Gallus gallus PPIG (Peptidylprolyl isomerase G)

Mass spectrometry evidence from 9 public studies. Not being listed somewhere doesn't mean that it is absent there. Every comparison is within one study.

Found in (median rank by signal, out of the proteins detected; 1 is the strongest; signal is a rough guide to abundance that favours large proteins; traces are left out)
• midbrain | rank 970 of 5800 (1 study)
• bursa of Fabricius (Gallus gallus with Reticuloendotheliosis virus) | rank 1500 of 5600 (1 study)
• chondrogenic micromass culture | rank 2100 of 5900 (1 study)
• brain | rank 2300 of 6300 (1 study)
• DT40 cells | rank 2600 of 5100 (2 studies, 2500 to 2600)
• liver | rank 3200 of 5300 (1 study)

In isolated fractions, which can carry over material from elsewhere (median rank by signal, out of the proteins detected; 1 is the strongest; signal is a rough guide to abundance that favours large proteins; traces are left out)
• DT40 cells, chromatin | rank 220 of 4200 (1 study)

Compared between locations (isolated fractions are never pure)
• Gallus gallus embryo cells | migrasomes (collagen) vs cell body | 1.8-fold lower (n=3)
• Gallus gallus embryo cells | migrasomes (trypsin) vs cell body | 2.1-fold lower (n=2)

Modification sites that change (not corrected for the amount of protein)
• S353+T355 phosphorylation (E1C591): chicken embryos (blastoderm) | 4 h incubation at 37.8 °C vs diapause | 1.4-fold higher (n=3)
• S683 phosphorylation (E1C591): chicken embryos (blastoderm) | 4 h incubation at 37.8 °C vs diapause | 1.5-fold higher (n=3)
• S724 phosphorylation (E1C591): chicken embryos (blastoderm) | 4 h incubation at 37.8 °C vs diapause | 1.8-fold higher (n=3)
• T355 phosphorylation (E1C591): chicken embryos (blastoderm) | cold storage at 16 °C for 1 day vs fresh | 1.3-fold lower (n=3)
• T355 phosphorylation (E1C591): chicken embryos (blastoderm) | diapause (cold storage at 16 °C for about a week) vs fresh | 1.4-fold lower (n=3)
• T355 phosphorylation (E1C591): chicken embryos (blastoderm) | 4 h incubation at 37.8 °C vs diapause | 1.8-fold higher (n=3)